Title: Catalase isozyme B (CATB), Oryza sativa

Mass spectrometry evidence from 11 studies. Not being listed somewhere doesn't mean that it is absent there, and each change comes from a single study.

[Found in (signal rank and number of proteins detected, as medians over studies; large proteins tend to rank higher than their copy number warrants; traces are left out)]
- leaf (Oryza sativa with Magnaporthe oryzae)	rank 27 of 2300 (1 study)
- leaf	rank 240 of 4500 (6 studies, 58 to 1800)
- shoot	rank 290 of 4300 (1 study)
- shoot (Oryza sativa with Rhizoctonia solani)	rank 300 of 4300 (1 study)
- anther	rank 200 of 1700 (1 study)
- seed	rank 470 of 6000 (1 study)
- seedling	rank 700 of 4200 (1 study)
- cultured cells	rank 540 of 1900 (1 study)
- leaf (Oryza sativa with Schizotetranychus oryzae)	rank 330 of 510 (1 study)

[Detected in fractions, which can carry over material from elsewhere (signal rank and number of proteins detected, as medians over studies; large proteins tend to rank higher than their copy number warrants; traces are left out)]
- mature grain, starch granules	rank 350 of 1200 (1 study)

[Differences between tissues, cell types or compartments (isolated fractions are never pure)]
- seed vs leaf — Oryza sativa — 1.6-fold lower (n=3)